Title: Oryza sativa Os01g0317800 – Os01g0317800 protein

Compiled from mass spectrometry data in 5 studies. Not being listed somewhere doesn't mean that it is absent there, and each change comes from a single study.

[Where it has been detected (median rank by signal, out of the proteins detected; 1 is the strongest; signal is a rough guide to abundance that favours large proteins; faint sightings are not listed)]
shoot; #1900 of 4300 (1 study)
shoot (Oryza sativa with Rhizoctonia solani); #2000 of 4300 (1 study)
leaf; #2900 of 7500 (3 studies, 2100 to 3600)
seed; #3400 of 6000 (1 study)

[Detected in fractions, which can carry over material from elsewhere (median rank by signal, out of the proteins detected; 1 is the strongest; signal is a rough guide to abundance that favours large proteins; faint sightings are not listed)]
etiolated seedling, plasma membrane; #400 of 1500 (1 study)
leaf sheath, plasma membrane; #520 of 1900 (1 study)
leaf, plasma membrane; #590 of 2000 (1 study)